## Salmo salar LOC106561878 – Bifunctional glutamate/proline--tRNA ligase-like isoform X1

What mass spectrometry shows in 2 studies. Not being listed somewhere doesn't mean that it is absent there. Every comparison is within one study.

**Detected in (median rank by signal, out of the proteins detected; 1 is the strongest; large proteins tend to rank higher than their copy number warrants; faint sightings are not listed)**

- skin mucus: no. 360 of 860 (1 study)
- pituitary gland: no. 1700 of 9400 (1 study)
- medulla oblongata: no. 1700 of 9100 (1 study)
- telencephalon: no. 1900 of 9700 (1 study)
- optic tectum: no. 2200 of 9400 (1 study)
- cerebellum: no. 2400 of 9300 (1 study)